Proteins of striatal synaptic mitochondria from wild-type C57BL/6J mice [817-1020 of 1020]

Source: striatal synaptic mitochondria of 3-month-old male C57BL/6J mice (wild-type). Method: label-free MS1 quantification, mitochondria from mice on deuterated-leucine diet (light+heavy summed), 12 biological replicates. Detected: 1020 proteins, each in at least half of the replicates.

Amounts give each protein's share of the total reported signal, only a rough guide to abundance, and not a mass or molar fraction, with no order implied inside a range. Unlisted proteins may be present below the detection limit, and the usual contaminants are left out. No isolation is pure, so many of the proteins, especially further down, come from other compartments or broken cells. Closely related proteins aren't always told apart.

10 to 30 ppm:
gene	accession	protein
Abhd11	Q8K4F5	sn-1-specific diacylglycerol lipase ABHD11
Actn4	P57780	Alpha-actinin-4
Actr1a	P61164	Alpha-centractin
Actr1b	Q8R5C5	Beta-centractin
Adck1	Q9D0L4	AarF domain-containing protein kinase 1
Adissp	Q9D1K7	Adipose-secreted signaling protein
Adsl	P54822	Adenylosuccinate lyase
Agpat5	Q9D1E8	1-acyl-sn-glycerol-3-phosphate acyltransferase epsilon
Ahsa1	Q8BK64	Activator of 90 kDa heat shock protein ATPase homolog 1
Alcam	Q61490	CD166 antigen
Aldh3a2	P47740	Aldehyde dehydrogenase family 3 member A2
Anxa7	Q07076	Annexin A7
Armc1	Q9D7A8	Armadillo repeat-containing protein 1
Arpc5	Q9CPW4	Actin-related protein 2/3 complex subunit 5
Asah1	Q9WV54	Acid ceramidase
Ass1	P16460	Argininosuccinate synthase
Cask	O70589	Peripheral plasma membrane protein CASK
Ccdc127	Q3TC33	Coiled-coil domain-containing protein 127
Cdc37	Q61081	Hsp90 co-chaperone Cdc37
Chat	Q03059	Choline O-acetyltransferase
Chchd2	Q9D1L0	Coiled-coil-helix-coiled-coil-helix domain-containing protein 2
Cnrip1	Q5M8N0	CB1 cannabinoid receptor-interacting protein 1
Cntn1	P12960	Contactin-1
Coa6	Q8BGD8	Cytochrome c oxidase assembly factor 6 homolog
Cops2	P61202	COP9 signalosome complex subunit 2
Coq5	Q9CXI0	2-methoxy-6-polyprenyl-1,4-benzoquinol methylase, mitochondrial
Coq6	Q8R1S0	Ubiquinone biosynthesis monooxygenase COQ6, mitochondrial
Cox6c	Q9CPQ1	Cytochrome c oxidase subunit 6C
Cryz	P47199	Quinone oxidoreductase
Ctnnb1	Q02248	Catenin beta-1
Dap3	Q9ER88	Small ribosomal subunit protein mS29
Dclk1	Q9JLM8	Serine/threonine-protein kinase DCLK1
Dglucy	Q8BH86	D-glutamate cyclase, mitochondrial
Diras2	Q5PR73	GTP-binding protein Di-Ras2
Dnaja2	Q9QYJ0	DnaJ homolog subfamily A member 2
Dnm2	P39054	Dynamin-2
Fabp5	Q05816	Fatty acid-binding protein 5
Fdxr	Q61578	NADPH:adrenodoxin oxidoreductase, mitochondrial
Gfer	P56213	FAD-linked sulfhydryl oxidase ALR
Gfm1	Q8K0D5	Elongation factor G, mitochondrial
Git1	Q68FF6	ARF GTPase-activating protein GIT1
Gnaq	P21279	Guanine nucleotide-binding protein G(q) subunit alpha
Gng4	P50153	Guanine nucleotide-binding protein G(I)/G(S)/G(O) subunit gamma-4
Gpd1	P13707	Glycerol-3-phosphate dehydrogenase [NAD(+)], cytoplasmic
Gps1	Q99LD4	COP9 signalosome complex subunit 1
Gria2	P23819	Glutamate receptor 2
Gsk3b	Q9WV60	Glycogen synthase kinase-3 beta
Guk1	Q64520	Guanylate kinase
Hax1	O35387	HCLS1-associated protein X-1
Hscb	Q8K3A0	Iron-sulfur cluster co-chaperone protein HscB
Hspa5	P20029	Endoplasmic reticulum chaperone BiP
Igsf8	Q8R366	Immunoglobulin superfamily member 8
Kiaa0513	Q8R0A7	Uncharacterized protein KIAA0513
Lgi1	Q9JIA1	Leucine-rich glioma-inactivated protein 1
Map2k4	P47809	Dual specificity mitogen-activated protein kinase kinase 4
Mapre2	Q8R001	Microtubule-associated protein RP/EB family member 2
Mars2	Q499X9	Methionine--tRNA ligase, mitochondrial
Mat2a	Q3THS6	S-adenosylmethionine synthase isoform type-2
Micu1	Q8VCX5	Calcium uptake protein 1, mitochondrial
Mmaa	Q8C7H1	Methylmalonic aciduria type A homolog, mitochondrial
Mrpl4	Q9DCU6	Large ribosomal subunit protein uL4m
Mrpl40	Q9Z2Q5	Large ribosomal subunit protein mL40
Mrpl41	Q9CQN7	Large ribosomal subunit protein mL41
Mrpl49	Q9CQ40	Large ribosomal subunit protein mL49
Mrpl50	Q8VDT9	Large ribosomal subunit protein mL50
Mrpl53	Q9D1H8	Large ribosomal subunit protein mL53
Mrps27	Q8BK72	Small ribosomal subunit protein mS27
Mrps35	Q8BJZ4	Small ribosomal subunit protein mS35
Myl6	Q60605	Myosin light polypeptide 6
Nebl	Q9DC07	LIM zinc-binding domain-containing Nebulette
Nif3l1	Q9EQ80	NIF3-like protein 1
Nrxn3	Q6P9K9	Neurexin-3
Nsfl1c	Q9CZ44	NSFL1 cofactor p47
Nudt2	P56380	Bis(5'-nucleosyl)-tetraphosphatase [asymmetrical]
Ogt	Q8CGY8	UDP-N-acetylglucosamine--peptide N-acetylglucosaminyltransferase 110 kDa subunit
Ola1	Q9CZ30	Obg-like ATPase 1
Oxsm	Q9D404	3-oxoacyl-[acyl-carrier-protein] synthase, mitochondrial
Palm	Q9Z0P4	Paralemmin-1
Pars2	Q8CFI5	Probable proline--tRNA ligase, mitochondrial
Pdia3	P27773	Protein disulfide-isomerase A3
Pgm2l1	Q8CAA7	Glucose 1,6-bisphosphate synthase
Plpbp	Q9Z2Y8	Pyridoxal phosphate homeostasis protein
Pmpca	Q9DC61	Mitochondrial-processing peptidase subunit alpha
Poldip2	Q91VA6	Polymerase delta-interacting protein 2
Ppfia3	P60469	Liprin-alpha-3
Ppox	P51175	Protoporphyrinogen oxidase
Ppp2r5e	Q61151	Serine/threonine-protein phosphatase 2A 56 kDa regulatory subunit epsilon isoform
Ppp3cb	P48453	Serine/threonine-protein phosphatase 2B catalytic subunit beta isoform
Ppp5c	Q60676	Serine/threonine-protein phosphatase 5
Prrt2	E9PUL5	Proline-rich transmembrane protein 2
Psma6	Q9QUM9	Proteasome subunit alpha type-6
Psmb1	O09061	Proteasome subunit beta type-1
Psmb2	Q9R1P3	Proteasome subunit beta type-2
Rab5b	P61021	Ras-related protein Rab-5B
Rad23b	P54728	UV excision repair protein RAD23 homolog B
Rap1a	P62835	Ras-related protein Rap-1A
Rap1gap	A2ALS5	Rap1 GTPase-activating protein 1
Rap2a	Q80ZJ1	Ras-related protein Rap-2a
Rap2b	P61226	Ras-related protein Rap-2b
Rhot2	Q8JZN7	Mitochondrial Rho GTPase 2
Rida	P52760	2-iminobutanoate/2-iminopropanoate deaminase
Sardh	Q99LB7	Sarcosine dehydrogenase, mitochondrial
Sars1	P26638	Serine--tRNA ligase, cytoplasmic
Scai	Q8C8N2	Protein SCAI
Scrn1	Q9CZC8	Secernin-1
Sdhd	Q9CXV1	Succinate dehydrogenase [ubiquinone] cytochrome b small subunit, mitochondrial
Sgip1	Q8VD37	SH3-containing GRB2-like protein 3-interacting protein 1
Slc25a32	Q8BMG8	Solute carrier family 25 member 32
Slc25a42	Q8R0Y8	Mitochondrial coenzyme A transporter SLC25A42
Slc2a3	P32037	Solute carrier family 2, facilitated glucose transporter member 3
Slc30a3	P97441	Probable proton-coupled zinc antiporter SLC30A3
Slc4a4	O88343	Electrogenic sodium bicarbonate cotransporter 1
Slc6a11	P31650	Sodium- and chloride-dependent GABA transporter 3
Slc6a17	Q8BJI1	Sodium-dependent neutral amino acid transporter SLC6A17
Slc7a14	Q8BXR1	Solute carrier family 7 member 14
Stx7	O70439	Syntaxin-7
Stxbp5	Q8K400	Syntaxin-binding protein 5
Sv2c	Q69ZS6	Synaptic vesicle glycoprotein 2C
Syngap1	F6SEU4	Ras/Rap GTPase-activating protein SynGAP
Synpr	Q8BGN8	Synaptoporin
Syt12	Q920N7	Synaptotagmin-12
Taldo1	Q93092	Transaldolase
Tars2	Q3UQ84	Threonine--tRNA ligase, mitochondrial
Tpd52	Q62393	Tumor protein D52
Txn2	P97493	Thioredoxin, mitochondrial
Txnl1	Q8CDN6	Thioredoxin-like protein 1
Vps26b	Q8C0E2	Vacuolar protein sorting-associated protein 26B
Vps29	Q9QZ88	Vacuolar protein sorting-associated protein 29
Yme1l1	O88967	ATP-dependent zinc metalloprotease YME1L1

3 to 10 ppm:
gene name	protein id	name
Adss2	P46664	Adenylosuccinate synthetase isozyme 2
Afg1l	Q3V384	AFG1-like ATPase
Atic	Q9CWJ9	Bifunctional purine biosynthesis protein ATIC
Atp2a2	O55143	Sarcoplasmic/endoplasmic reticulum calcium ATPase 2
Avl9	Q80U56	Late secretory pathway protein AVL9 homolog
C9orf72	Q6DFW0	Guanine nucleotide exchange factor C9orf72 homolog
Cab39	Q06138	Calcium-binding protein 39
Cacnb4	Q8R0S4	Voltage-dependent L-type calcium channel subunit beta-4
Ccdc51	Q3URS9	Mitochondrial potassium channel
Ccdc90b	Q8C3X2	Coiled-coil domain-containing protein 90B, mitochondrial
Cdh2	P15116	Cadherin-2
Cdipt	Q8VDP6	CDP-diacylglycerol--inositol 3-phosphatidyltransferase
Coasy	Q9DBL7	Bifunctional coenzyme A synthase
Comtd1	Q8BIG7	Catechol O-methyltransferase domain-containing protein 1
Cops8	Q8VBV7	COP9 signalosome complex subunit 8
Crk	Q64010	Adapter molecule crk
Cyfip2	Q5SQX6	Cytoplasmic FMR1-interacting protein 2
Dnajc19	Q9CQV7	Mitochondrial import inner membrane translocase subunit TIM14
Dtymk	P97930	Thymidylate kinase
Echdc1	Q9D9V3	Ethylmalonyl-CoA decarboxylase
Eif5a/Eif5a2	P63242	Eukaryotic translation initiation factor 5A-1
Fn3k	Q9ER35	Fructosamine-3-kinase
Gng3	P63216	Guanine nucleotide-binding protein G(I)/G(S)/G(O) subunit gamma-3
Hdhd2	Q3UGR5	Haloacid dehalogenase-like hydrolase domain-containing protein 2
Hdhd3	Q9CYW4	Haloacid dehalogenase-like hydrolase domain-containing protein 3
Hsd17b4	P51660	Peroxisomal multifunctional enzyme type 2
Isoc1	Q91V64	Isochorismatase domain-containing protein 1
Kif21a	Q9QXL2	Kinesin-like protein KIF21A
Klc1	O88447	Kinesin light chain 1
L1cam	P11627	Neural cell adhesion molecule L1
Lsamp	Q8BLK3	Limbic system-associated membrane protein
Mblac2	Q8BL86	Acyl-coenzyme A thioesterase MBLAC2
Mgll	O35678	Monoglyceride lipase
Mgst3	Q9CPU4	Glutathione S-transferase 3, mitochondrial
Mix23	Q8R3Q6	Protein MIX23
Mrpl37	Q921S7	Large ribosomal subunit protein mL37
Mrps17	Q9CQE3	Small ribosomal subunit protein uS17m
Mrps26	Q80ZS3	Small ribosomal subunit protein mS26
Nap1l4	Q78ZA7	Nucleosome assembly protein 1-like 4
Ndufaf2	Q59J78	NADH dehydrogenase [ubiquinone] 1 alpha subcomplex assembly factor 2
Ndufaf4	Q9D1H6	NADH dehydrogenase [ubiquinone] 1 alpha subcomplex assembly factor 4
Negr1	Q80Z24	Neuronal growth regulator 1
Pacs1	Q8K212	Phosphofurin acidic cluster sorting protein 1
Pcbp2/Pcbp3	Q61990	Poly(rC)-binding protein 2
Pdcd6ip	Q9WU78	Programmed cell death 6-interacting protein
Pgp	Q8CHP8	Glycerol-3-phosphate phosphatase
Pin1	Q9QUR7	Peptidyl-prolyl cis-trans isomerase NIMA-interacting 1
Plcb1	Q9Z1B3	1-phosphatidylinositol 4,5-bisphosphate phosphodiesterase beta-1
Plcxd3	Q8BLJ3	PI-PLC X domain-containing protein 3
Ppm1e	Q80TL0	Protein phosphatase 1E
Ppm1h	Q3UYC0	Protein phosphatase 1H
Prkaca	P05132	cAMP-dependent protein kinase catalytic subunit alpha
Prkar2a	P12367	cAMP-dependent protein kinase type II-alpha regulatory subunit
Ptpa	P58389	Serine/threonine-protein phosphatase 2A activator
Ptpmt1	Q66GT5	Phosphatidylglycerophosphatase and protein-tyrosine phosphatase 1
Pvalb	P32848	Parvalbumin alpha
Rab24	P35290	Ras-related protein Rab-24
Rala	P63321	Ras-related protein Ral-A
Rap1gap2	Q5SVL6	Rap1 GTPase-activating protein 2
Rapgef4	Q9EQZ6	Rap guanine nucleotide exchange factor 4
Relch	Q148V7	RAB11-binding protein RELCH
Rock2	P70336	Rho-associated protein kinase 2
Sbf1	Q6ZPE2	Myotubularin-related protein 5
Smap1	Q91VZ6	Stromal membrane-associated protein 1
Spg7	Q3ULF4	Mitochondrial inner membrane m-AAA protease component paraplegin
Tfb1m	Q8JZM0	Dimethyladenosine transferase 1, mitochondrial
Tmod2	Q9JKK7	Tropomodulin-2
Tpp1	O89023	Tripeptidyl-peptidase 1
Ttc19	Q8CC21	Tetratricopeptide repeat protein 19, mitochondrial
Twf2	Q9Z0P5	Twinfilin-2
Txn	P10639	Thioredoxin
Txnrd1	Q9JMH6	Thioredoxin reductase 1, cytoplasmic
Ubqln2	Q9QZM0	Ubiquilin-2
Vapb	Q9QY76	Vesicle-associated membrane protein-associated protein B
Vps45	P97390	Vacuolar protein sorting-associated protein 45